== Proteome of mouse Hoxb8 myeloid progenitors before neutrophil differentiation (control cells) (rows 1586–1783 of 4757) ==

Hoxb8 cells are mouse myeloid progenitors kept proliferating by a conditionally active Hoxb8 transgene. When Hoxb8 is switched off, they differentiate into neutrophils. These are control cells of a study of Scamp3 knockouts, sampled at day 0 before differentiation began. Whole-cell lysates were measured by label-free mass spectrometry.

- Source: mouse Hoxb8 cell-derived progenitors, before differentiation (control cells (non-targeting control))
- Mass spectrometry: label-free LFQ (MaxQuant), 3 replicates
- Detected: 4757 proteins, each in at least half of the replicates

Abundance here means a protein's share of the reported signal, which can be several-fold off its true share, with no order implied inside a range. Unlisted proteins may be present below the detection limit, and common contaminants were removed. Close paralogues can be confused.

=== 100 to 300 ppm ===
- Ap3d1
- Rbm17
- Wdr82

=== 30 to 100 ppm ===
- Aacs
- Aamp
- Acbd3
- Acsl1
- Adpgk
- Ahcyl1
- Akap8
- Akr7a2
- Anxa7
- Ap3b1
- Apobec3
- Arf6
- Arhgef6
- Arl3
- Arl6ip1
- Armc10
- Atp5mk
- Babam2
- Bod1l
- Brd2
- Brix1
- Bysl
- Camk1
- Carm1
- Ccdc12
- Cdc123
- Cdc73
- Cebpz
- Cenpv
- Chchd4
- Chd1
- Ciao1
- Clasp1
- Cluh
- Cnot1
- Commd8
- Coro1b
- Cox6a1
- Cpne3
- Cul1
- Cul3
- Dap3
- Dbn1
- Dhcr24
- Dnajb1
- Dnajb6
- Dnajc5
- Dnm1l
- Dpf2
- Ebna1bp2
- Elane
- Elp1
- Emc1
- Emd
- Ermp1
- Exoc7
- Exosc3
- Fkbp11
- Gapvd1
- Gatad2b
- Gfm1
- Gnai3
- Gne
- Gng2
- Gorasp2
- Grsf1
- Gtf2h4
- H1-3
- Hck
- Hexim1
- Hibadh
- Hmgcl
- Hsd17b4
- Huwe1
- Igfbp4
- Imp4
- Itgb1
- Kdm1a
- Klc4
- Lamtor5
- Lsm7
- Man2a1
- Man2b2
- Map1lc3b
- Marcksl1
- Mavs
- Mfap1b/Mfap1a
- Mocs3
- Morf4l1
- Mrpl17
- Mrpl37
- Mrpl39
- Mrpl43
- Mrpl49
- Mrps35
- Mrps5
- Msto1
- Mtco1
- Mtrex
- Mvp
- Ndufb1
- Ndufb4
- Ndufb8
- Ndufs8
- Nifk
- Nipsnap1
- Nnt
- Noc4l
- Nomo1
- Nrbp1
- Nsf
- Nudcd2
- Nup160
- Nup214
- Orai1
- Paip1
- Paip2
- Pdcd10
- Pigs
- Plbd2
- Plec
- Plpbp
- Polr2b
- Polr2c
- Ppan
- Ppp1cc
- Prim2
- Prkar1a
- Prp4k
- Psmd9
- Ptpn7
- Pus7
- Rab18
- Rab21
- Rab9a
- Rfc1
- Rpl37a
- Rrp9
- Rtn1
- Rwdd1
- Sart1
- Scarb1
- Scarb2
- Scfd1
- Scrib
- Sec22b
- Sec23b
- Setd3
- Sf3b4
- Sf3b5
- Sin3a
- Slc25a1
- Slc38a1
- Slk
- Smap1
- Smndc1
- Snx6
- Spr
- Sri
- Srp9
- Ssbp1
- Ssna1
- Stat3
- Stat5a
- Steap3
- Stt3b
- Tes
- Tfam
- Thop1
- Timm10
- Tm9sf4
- Tmem43
- Tomm22
- Tpd52
- Txlna
- Txndc9
- Uba6
- Ube2g1
- Uso1
- Usp39
- Usp7
- Utp11
- Utp18
- Vps26a
- Vps29
- Wasf2
- Wdr5
- Wdr75
- Ykt6
- Yme1l1
- Yy1
- Zbtb8os
- Zmym2
- Znf326
- Zyx